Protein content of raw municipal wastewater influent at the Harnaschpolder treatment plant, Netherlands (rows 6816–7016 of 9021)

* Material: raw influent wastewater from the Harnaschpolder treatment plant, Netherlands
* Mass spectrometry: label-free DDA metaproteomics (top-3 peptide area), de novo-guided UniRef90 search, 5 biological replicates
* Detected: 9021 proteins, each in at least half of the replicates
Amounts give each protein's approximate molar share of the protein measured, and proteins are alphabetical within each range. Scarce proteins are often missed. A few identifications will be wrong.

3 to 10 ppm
Gene or accession	Protein name	Organism
A0A011SIE1	Large ribosomal subunit protein uL11	
A0A096KNY7	Aminoglycoside phosphotransferase domain-containing protein	
A0A0D0QP07	Large ribosomal subunit protein uL1	
A0A0D6TN66	ATP synthase subunit alpha	
A0A0Q5MX35	Flagellin	
A0A142YKD7	Glyceraldehyde-3-phosphate dehydrogenase	
A0A145X3R9	LysR family transcriptional regulator	
A0A172YMK6	Trimeric autotransporter adhesin YadA-like C-terminal membrane anchor domain-containing protein	
A0A173RAE7	Triosephosphate isomerase	
A0A1D2U895	NADH-quinone oxidoreductase subunit B	
A0A1D7XRY4	Enolase	
A0A1H2RNG1	Large ribosomal subunit protein uL1	
A0A1H2XT13	Enolase	
A0A1H6SEP6	Large ribosomal subunit protein uL1	
A0A1L8P4C6	Large ribosomal subunit protein uL11	
A0A1U9JNM6	Adenosylhomocysteinase	
A0A1Y3C9I0	OmpA-like domain-containing protein	
A0A1Y4FE60	Small ribosomal subunit protein uS7	
A0A2D5K5Y4	Small ribosomal subunit protein uS5	
A0A2G2G164	Peroxidase	
A0A2Z2LPY2	Flagellin	
A0A352RNT8	SLH domain-containing protein	
A0A3B8X0G6	Molecular chaperone DnaK	
A0A3C0Y8S4	NADH-quinone oxidoreductase subunit B	
A0A3D1HKE0	threonine--tRNA ligase	
A0A3D2EH48	3-hydroxybutyryl-CoA dehydrogenase	
A0A3L9YIU1	Flagellin	
A0A3R7TJM0	Peptidyl-prolyl cis-trans isomerase	
A0A494T684	[Fe-S] cluster assembly scaffold SufBCD SufB protein	
A0A5B0DUL6	Flagellin	
A0A7L8V3E1	OmpA family protein	
A0A7S5EUW3	IGH c1455_heavy_IGHV3-33_IGHD4-11_IGHJ4	Homo sapiens
A0A7X8QIE4	Chaperone protein DnaK	
A0A7Y2LC83	Porin Omp33-36	
A0A849ATJ6	DcaP-like protein	
A0A849B550	OmpA family protein	
A0A927V9H0	Large ribosomal subunit protein uL1	
A0A928ERE1	Elongation factor Tu	
A0A939R0Z2	Chaperonin GroEL	
A0A940AL91	Large ribosomal subunit protein uL1	
A0A943TGC7	Flagellin	
A0A9E0PCZ0	DNA-directed RNA polymerase subunit beta	
A0AA97F345	LysR family transcriptional regulator OxyR	
ackA	Acetate kinase	Bifidobacterium tsurumiense
Alide2_4208	Flagellin	Alicycliphilus denitrificans
araA	L-arabinose isomerase	Bifidobacterium adolescentis
ATF69_4165	Flagellin	Acidovorax delafieldii
atpA	ATP synthase subunit alpha	Streptobacillus moniliformis
AX13_11835	Large ribosomal subunit protein uL16	Comamonas aquatica
B0174_08060	Aldolase	Arcobacter caeni
Bache_0197	Trigger factor	Bacteroides helcogenes
BcellWH2_03134	Tetratricopeptide repeat protein	Bacteroides cellulosilyticus
Belba_2889	DUF4301 domain-containing protein	Belliella baltica
BFG52_04580	LysR family transcriptional regulator	Acinetobacter larvae
BG61_21760	Spermidine/putrescine ABC transporter ATPase	Caballeronia glathei
BJI46_11050	LysR family transcriptional regulator	Acinetobacter qingfengensis
BRADI_4g29131v3	Cupin type-1 domain-containing protein	Brachypodium distachyon
C3729_10535	Thioredoxin domain-containing protein	Cloacibacterium normanense
C5F48_09980	ABC transporter permease	Cereibacter changlensis
C7C56_000695	Isocitrate dehydrogenase	Massilia glaciei
CG710_006160	Electron transfer flavoprotein subunit alpha/FixB family protein	Lachnotalea glycerini
CHR60_01675	Sugar ABC transporter substrate-binding protein	Faecalibacterium prausnitzii
clpB	Chaperone protein ClpB	Megasphaera vaginalis
clpB	Chaperone protein ClpB	Phocaeicola vulgatus
cpn60	Cpn60	Variovorax sp. A90
CURHAP_LOCUS24091	Glyceraldehyde-3-phosphate dehydrogenase	Prunus armeniaca
dnaK	Chaperone protein DnaK	Flavobacterium piscinae
DQ356_04235	Superoxide dismutase	Chryseobacterium lacus
EAT49_17260	Pyruvate phosphate dikinase	Histidinibacterium lentulum
EC844_102193	LysR family hydrogen peroxide-inducible transcriptional activator	Acinetobacter calcoaceticus
EHLA_0974	CO dehydrogenase flavoprotein-like FAD-binding subdomain 2	Anaerobutyricum hallii
ERS852461_04091	Tetratricopeptide repeat	Bacteroides faecis
estR	HTH-type transcriptional regulator EstR	Acinetobacter baylyi
EUBREC_0527	DNA-binding protein HU	Agathobacter rectalis
F897_01444	HTH lysR-type domain-containing protein	Acinetobacter variabilis
F941_00826	HTH lysR-type domain-containing protein	Acinetobacter bouvetii
F945_00877	LysR family transcriptional regulator hydrogen peroxide-inducible genes activator	Acinetobacter rudis
F960_00787	HTH lysR-type domain-containing protein	Acinetobacter gerneri
fabG	3-ketoacyl-(Acyl-carrier-protein) reductase	Hylemonella gracilis
FHI69_08420	Isocitrate lyase	Janthinobacterium lividum
FHS24_000935	Opacity protein-like surface antigen	Psychrobacter luti
frlB	Fructosamine deglycase frlB	Faecalibacterium prausnitzii
fusA	Elongation factor G	Atopostipes suicloacalis
FYL37_09680	Flagellin	Agathobacter rectalis
G2HYU1	Elongation factor G	
GOQ09_05480	Porin	Variovorax paradoxus
guaB	Inosine-5'-monophosphate dehydrogenase	Aliarcobacter cryaerophilus
guaB	Inosine-5'-monophosphate dehydrogenase	Arcobacter nitrofigilis
H9914_14365	Iron-containing alcohol dehydrogenase	Candidatus Blautia avicola
hag	Flagellin	Pseudomonas fluorescens
HMPREF0080_01830	Glyceraldehyde-3-phosphate dehydrogenase	Anaeroglobus geminatus
I6G67_01500	Acyl-CoA dehydrogenase	Acinetobacter johnsonii
IAA55_00370	Electron transfer flavoprotein subunit alpha/FixB family protein	Candidatus Pullilachnospira gallistercoris
IAD28_01605	Pyruvate phosphate dikinase	Candidatus Faeciplasma avium
ilvC	Ketol-acid reductoisomerase (NADP(+))	Streptococcus thermophilus
IS491_13555	Phosphoribosylaminoimidazolecarboxamide formyltransferase	Clostridium beijerinckii
KK1_049910	Probable RuBisCO transcriptional regulator	Cajanus cajan
KRT19	Keratin, type I cytoskeletal 19	Homo sapiens
LOC123090599	Cupin type-1 domain-containing protein	Triticum aestivum
lpdA	Dihydrolipoyl dehydrogenase	Sedimentitalea arenosa
lytB_3	Cell wall binding repeat-containing protein	Enterocloster clostridioformis
M622_09750	Membrane protein	Thauera terpenica
mdh	Malate dehydrogenase	Polynucleobacter kasalickyi
metK	S-adenosylmethionine synthase	Zoogloea ramigera
mmgC_3	Acyl-CoA dehydrogenase	Psychrobacter piechaudii
N9QHC2	HTH lysR-type domain-containing protein	
N9RQV5	HTH lysR-type domain-containing protein	
nuoB	NADH-quinone oxidoreductase subunit B	Ottowia oryzae
nuoB	NADH-quinone oxidoreductase subunit B	Pseudacidovorax intermedius
nuoB	NADH-quinone oxidoreductase subunit B	Polaromonas naphthalenivorans
nuoB	NADH-quinone oxidoreductase subunit B	Roseospira marina
nuoB	NADH-quinone oxidoreductase subunit B	Brachymonas denitrificans
ompA	Outer membrane protein A	Xenorhabdus mauleonii
oxyR	Hydrogen peroxide-inducible genes activator	Acinetobacter bouvetii
P255_00790	HTH lysR-type domain-containing protein	Acinetobacter brisouii
Pcryo_2292	Thioredoxin	Psychrobacter cryohalolentis
phaB_1	Acetoacetyl-CoA reductase	Paraburkholderia domus
Pput_1489	Flagellin	Pseudomonas putida
PRUPE_3G300600	Glyceraldehyde-3-phosphate dehydrogenase	Prunus persica
R5VM85	L-fucose isomerase C-terminal domain-containing protein	
R9JXY3	Large ribosomal subunit protein uL1	
rbr3A	NADH peroxidase	Anaerobutyricum hallii
RMQ68_10385	Flagellin	Arcobacter sp. AZ-2023
rplA	Large ribosomal subunit protein uL1	Lachnotalea glycerini
rplB	Large ribosomal subunit protein uL2	Thermoclostridium stercorarium
rplE	Large ribosomal subunit protein uL5	Aliarcobacter butzleri
rplE	Large ribosomal subunit protein uL5	Arcobacter caeni
rplU	Large ribosomal subunit protein bL21	Acinetobacter baylyi
rpsE	Small ribosomal subunit protein uS5	Psychrobacter arcticus
rpsG	Small ribosomal subunit protein uS7	Malaciobacter pacificus
rpsH	Small ribosomal subunit protein uS8	Granulicatella elegans
RUMCAL_00888	Uncharacterized protein	Ruminococcus callidus
SAMN04489711_12330	Flagellin	Paracidovorax wautersii
SAMN05216544_0108	Fructose-bisphosphate aldolase class II	Lachnospira pectinoschiza
SAMN05421730_103224	Pyruvate:ferredoxin oxidoreductase	Anaerobium acetethylicum
SAMN05421749_10149	LysR family transcriptional regulator hydrogen peroxide-inducible genes activator	Acinetobacter marinus
SAMN05444584_0820	LysR family transcriptional regulator hydrogen peroxide-inducible genes activator	Acinetobacter apis
SAMN06295900_1067	Respiratory nitrate reductase alpha subunit apoprotein	Trinickia caryophylli
sufB	Fe-S cluster assembly protein SufB	Arcobacter sp. AZ-2023
sufB	[Fe-S] cluster assembly scaffold SufBCD SufB protein	Aliarcobacter cryaerophilus
T459_00362	Bifunctional inhibitor/plant lipid transfer protein/seed storage helical domain-containing protein	Capsicum annuum
tpiA	Triosephosphate isomerase	Isachenkonia alkalipeptolytica
trxA	Thioredoxin	Psychrobacter arcticus
tuf	Elongation factor Tu	Agathobacter rectalis
tuf	Elongation factor Tu	Aliarcobacter cryaerophilus
tuf	Elongation factor Tu	Acidithrix ferrooxidans
tuf	Elongation factor Tu	Candidatus Faecivivens stercoravium
typA	Large ribosomal subunit assembly factor BipA	Agrobacterium fabrum
UniRef100_UPI0002D42F4B	50S ribosomal protein L5	
UniRef100_UPI000825BAAB	elongation factor Tu	
UniRef100_UPI0011DF8D99	Fe-S cluster assembly protein SufB	
UniRef100_UPI001495EF91	fimbrial protein	
UniRef100_UPI001EDB179F	50S ribosomal protein L5	
UniRef100_UPI001EDCB715	50S ribosomal protein L5	
UniRef100_UPI0021B37E80	Fe-S cluster assembly protein SufB	
UniRef100_UPI0021B4ED36	major outer membrane protein	
UniRef100_UPI0021B5453C	OmpA family protein	
UniRef100_UPI0021B5D520	Fe-S cluster assembly protein SufB	
UniRef100_UPI0021B6990F	flagellin	
UniRef100_UPI0021BA885F	50S ribosomal protein L5	
UniRef100_UPI0024DE6E26	50S ribosomal protein L5	
UniRef90_UPI00029B853A	anti-ptau heavy chain	
UniRef90_UPI000370B809	trigger factor	
UniRef90_UPI0003F5313B	translational GTPase TypA	
UniRef90_UPI000492CF76	SEC10/PgrA surface exclusion domain-containing protein	
UniRef90_UPI0008C51B97	elongation factor Tu	
UniRef90_UPI000DCFF6EF	LysR family transcriptional regulator OxyR	
UniRef90_UPI000E5C1777	RNA chaperone Hfq	
UniRef90_UPI000F07EE1B	malate synthase G	
UniRef90_UPI000F085B24	OmpA family protein	
UniRef90_UPI000F5ADD1E	phosphoenolpyruvate--protein phosphotransferase	
UniRef90_UPI00124D2727	LysR family transcriptional regulator	
UniRef90_UPI00125F9815	ribose 5-phosphate isomerase B	
UniRef90_UPI00155607B1	2 3 4 5-tetrahydropyridine-2 6-dicarboxylate N-succinyltransferase	
UniRef90_UPI001922981C	hypothetical protein	
UniRef90_UPI001FD13F4D	flagellin	
UniRef90_UPI00203CEBC4	flagellin Hag	
UniRef90_UPI00203FDE79	ABC transporter substrate-binding protein	
UniRef90_UPI0020770100	elongation factor Tu	
UniRef90_UPI00214D0C73	flagellin	
UniRef90_UPI002177E1AF	NADH-quinone oxidoreductase subunit B family protein	
UniRef90_UPI0021B4ED36	major outer membrane protein	
UniRef90_UPI0021B5453C	OmpA family protein	
UniRef90_UPI0021B6990F	flagellin	
UniRef90_UPI0022541585	NADP-specific glutamate dehydrogenase	
UniRef90_UPI0022B97418	LysR family transcriptional regulator OxyR	
UniRef90_UPI0025431608	polyribonucleotide nucleotidyltransferase	
UniRef90_UPI0025945692	TonB-dependent receptor	
UniRef90_UPI0025BFF6E9	flagellin	
UniRef90_UPI0026E0CAB1	TonB-dependent receptor	
UniRef90_UPI00272F41E4	NADH-quinone oxidoreductase subunit NuoB	
UniRef90_UPI0027B91000	Hsp70 family protein	
UniRef90_UPI002882E416	flagellin	
UniRef90_UPI0028830AF0	flagellin	
UniRef90_UPI0028973BD6	flagellin	
UniRef90_UPI00289F4D6E	pullulanase	
UniRef90_UPI0028B1D8A5	pullulanase-associated domain-containing protein	
UniRef90_UPI0028EEF5D5	NADP-dependent malic enzyme	
UniRef90_UPI00294B2170	DUF5114 domain-containing protein	
UniRef90_UPI002FC939C7	NADH-quinone oxidoreductase subunit NuoB	
yiaY	Alcohol dehydrogenase	Rhodopseudomonas palustris